## Troponin I, cardiac muscle (Tnni3), Mus musculus

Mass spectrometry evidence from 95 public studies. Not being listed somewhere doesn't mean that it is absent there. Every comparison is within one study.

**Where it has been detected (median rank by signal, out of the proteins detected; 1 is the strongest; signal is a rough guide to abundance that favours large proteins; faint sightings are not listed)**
- right ventricle: no. 33 of 4800 (4 studies, 18 to 150)
- right atrium: no. 52 of 5500 (2 studies, 12 to 93)
- left ventricle: no. 51 of 4700 (6 studies, 20 to 190)
- cardiomyocytes: no. 30 of 1600 (4 studies, 15 to 87)
- heart: no. 47 of 3300 (40 studies, middle half 23 to 82)
- heart infarct border zone: no. 46 of 2900 (1 study)
- left atrium: no. 74 of 5300 (2 studies, 10 to 140)
- heart left ventricle: no. 78 of 2500 (8 studies, middle half 30 to 180)
- aortic root: no. 120 of 2400 (1 study)
- thoracic aorta: no. 350 of 7900 (1 study)
- lung: no. 1100 of 5400 (16 studies, middle half 850 to 1700)
- cardiac outflow tract: no. 1600 of 6200 (1 study)
- lung tumor: no. 1700 of 4400 (1 study)
- lung neutrophils: no. 2600 of 3800 (1 study)

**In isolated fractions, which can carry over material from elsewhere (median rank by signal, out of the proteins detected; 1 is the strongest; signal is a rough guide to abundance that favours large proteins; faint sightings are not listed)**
- heart left ventricle, soluble fraction: no. 46 of 3800 (1 study)
- heart, membranes: no. 110 of 3800 (2 studies, 37 to 190)
- heart, mitochondria: no. 190 of 1400 (7 studies, 61 to 290)
- heart, decellularized extracellular matrix: no. 300 of 2600 (1 study)
- blood plasma, extracellular vesicles: no. 340 of 1700 (2 studies, 260 to 430)
- lung, nuclear extract: no. 1400 of 7400 (1 study)

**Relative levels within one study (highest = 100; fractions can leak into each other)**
- heart 100, skeletal muscle 25, spleen 25, lung 25, down to cerebellum 18
- heart 100, lung 1

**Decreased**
- Bud23 knockout (Mck-Cre) vs Cre-negative littermate control [hearts of 26-day-old Bud23 fl/fl mice]: 1.5× (n=3)
- Ssbp1 knockout vs control [ultrapure mitochondria isolated from hearts of 17-week-old mice]: 5.7× (n=5)
- heterozygous Chchd10 mutant knock-in vs wild type [heart tissue of mice]: 1.6× (n=4)
- cardiac-specific Cox10 knockout vs wild type [heart of young mice]: 1.5× (n=5)
- Mterf4 knockout vs control [Percoll-purified mitochondria from hearts of mice]: 1.8× (n=4)
- Lrpprc knockout vs control at 7 weeks of age [Percoll-purified mitochondria from hearts of mice]: 2.2× (n=4)
- Alpk3 W1538X mutant (control AAV9) vs wild type [hearts of adult C57BL/6J mice]: 1.5× (n=5)
- Adh5 knockout vs wild type, both bleomycin-treated [lung of adult C57BL/6J mice]: 1.3× (n=3)

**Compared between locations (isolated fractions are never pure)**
- heart vs skeletal muscle [Mus musculus]: 3.7× higher (n=4)
- lung vs liver, ZT7 [Mus musculus nuclear extract]: quantified only in Lung ZT7 (n=3)
- lung vs liver, ZT10 [Mus musculus nuclear extract]: quantified only in Lung ZT10 (n=3)

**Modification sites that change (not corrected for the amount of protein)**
- S200 phosphorylation (P48787): ErbB2 knock-in with ERRα knockout vs wild type [hearts of 15-week-old male FVB mice]: quantified only in KI:KO (n=5)
- S5 phosphorylation (P48787): ErbB2 knock-in with ERRα knockout vs wild type [hearts of 15-week-old male FVB mice]: 1.6× lower (n=5)
- Y27 phosphorylation (P48787): Dp1Tyb (three Dyrk1a copies) vs Dp1Tyb with Dyrk1a reduced to two copies [embryonic hearts of E13.5 mice]: 1.8× higher (n=5)